**TG 22:6_36:2**

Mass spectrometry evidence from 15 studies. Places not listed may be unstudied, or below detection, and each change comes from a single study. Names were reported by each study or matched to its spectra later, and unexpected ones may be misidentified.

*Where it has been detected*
- blood plasma (Homo sapiens) — 2 studies
- liver (Mus musculus) — 2 studies
- blood serum (Homo sapiens) — 1 study
- adipose stem cells (Homo sapiens) — 1 study
- MCF-7 cells (Homo sapiens) — 1 study
- A549 cells (Homo sapiens) — 1 study
- T3M4 cells (Homo sapiens) — 1 study
- HEK293 cells (Homo sapiens) — 1 study
- bone marrow-derived macrophages (Mus musculus) — 1 study
- liver tumor (Mus musculus) — 1 study
- blood plasma (Mus musculus) — 1 study
- brain (Mus musculus) — 1 study
- cortex (Mus musculus) — 1 study

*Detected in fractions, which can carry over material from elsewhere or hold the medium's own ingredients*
- SH-SY5Y cells, endolysosomes (Homo sapiens) — 1 study

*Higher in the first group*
- blood plasma of adult male FVB/NJ mice; streptozotocin-induced diabetes (16 weeks) vs non-diabetic vehicle: 3x (n=6)
- bone marrow-derived macrophages from male C57BL/6J mice; acetylated LDL preload vs untreated: 16x (n=4)
- bone marrow-derived macrophages from male C57BL/6J mice; TLR3 ligand (48 h) vs untreated: 20x (n=4)
- bone marrow-derived macrophages from male C57BL/6J mice; TLR4 ligand (48 h) vs untreated: 40x (n=4)
- bone marrow-derived macrophages from male C57BL/6J mice; TLR2 ligand (48 h) vs no ligand, both preloaded with acetylated LDL: 1.6x (n=4); this study has 3 more such comparisons
- bone marrow-derived macrophages differentiated in culture from C57BL/6J mice; TLR3 ligand (24 h) vs untreated: 5.3x (n=4)
- bone marrow-derived macrophages differentiated in culture from C57BL/6J mice; TLR4 ligand (24 h) vs untreated: 3.3x (n=4)
- bone marrow-derived macrophages differentiated in culture from C57BL/6J mice; TLR3 ligand (48 h) vs untreated: 18x (n=4)
- bone marrow-derived macrophages differentiated in culture from C57BL/6J mice; TLR4 ligand (48 h) vs untreated: 8x (n=4)
- bone marrow-derived macrophages differentiated in culture from C57BL/6J mice; TLR7 ligand (48 h) vs untreated: 2x (n=4)
- bone marrow-derived macrophages from C57BL/6J mice; TLR3 ligand (48 h) vs untreated, TRIF knockout: 1.6x (n=4)
- bone marrow-derived macrophages from C57BL/6J mice; TLR4 ligand (48 h) vs untreated, TRIF knockout: 3.3x (n=3)
- bone marrow-derived macrophages from C57BL/6J mice; TLR3 ligand (48 h) vs untreated: 32x (n=4)
- bone marrow-derived macrophages from C57BL/6J mice; TLR4 ligand (48 h) vs untreated: 10x (n=4)
- bone marrow-derived macrophages from C57BL/6J mice; TLR7 ligand (48 h) vs untreated: 5.1x (n=4)
- bone marrow-derived macrophages from C57BL/6J mice; TLR9 ligand (48 h) vs untreated: 2.4x (n=4)
- bone marrow-derived macrophages from C57BL/6J mice, wild-type; interferon-gamma vs untreated: 2.4x (n=4)
- bone marrow-derived macrophages from C57BL/6J mice, wild-type; TLR3 ligand vs untreated: 12x (n=4)
- bone marrow-derived macrophages from C57BL/6J mice, wild-type; TLR4 ligand vs untreated: 3.2x (n=4)
- bone marrow-derived macrophages from C57BL/6J mice, wild-type; TLR4 ligand plus interferon-gamma vs untreated: 14x (n=4); this study has 2 more such comparisons
- liver of adult male C57BL/6N mice; high fat diet vs control diet, both PBS injected: 7.9x (n=4)
- liver of adult male mice; chronic 10% CCl4 vs olive oil control: 1.5x (n=6)
- human MCF-7 breast cancer cells; giredestrant (7 days) vs DMSO: 1.8x (n=4)
- human MCF-7 breast cancer cells; giredestrant (1 nM, 7 days) vs DMSO: 1.6x (n=4)
- human MCF-7 breast cancer cells; giredestrant plus palbociclib (7 days) vs DMSO: 3.1x (n=4)

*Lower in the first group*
- bone marrow-derived macrophages from male C57BL/6J mice; TLR2 ligand (48 h) vs untreated: 1.8x (n=4)